## Glycine max LOC100785689 CBS domain-containing protein [I1MCF0]

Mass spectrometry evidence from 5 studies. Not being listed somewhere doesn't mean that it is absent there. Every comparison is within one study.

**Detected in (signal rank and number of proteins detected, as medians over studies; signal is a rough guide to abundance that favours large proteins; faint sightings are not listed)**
• tofu  no. 19 of 1300 (1 study)
• alternative protein food  no. 180 of 4300 (1 study)
• miso (microbial community with Glycine max)  no. 130 of 1200 (1 study)
• tempeh (microbial community with Glycine max)  no. 310 of 1100 (1 study)
• seed  no. 570 of 3500 (1 study)
• radicle  no. 820 of 3100 (1 study)

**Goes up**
• radicles of germinating soybean seeds; 50 mM CaCl2 vs water: 2.3x (n=3)
• roots including hypocotyl of 4-day-old soybean seedlings, cultivar Enrei; flooding (2 days) vs non-flooded, in wild type: 4.5x (n=3)
• roots including hypocotyl of 4-day-old soybean seedlings, flooding-tolerant mutant line; flooding (2 days) vs non-flooded, in mutant line: 3.8x (n=3)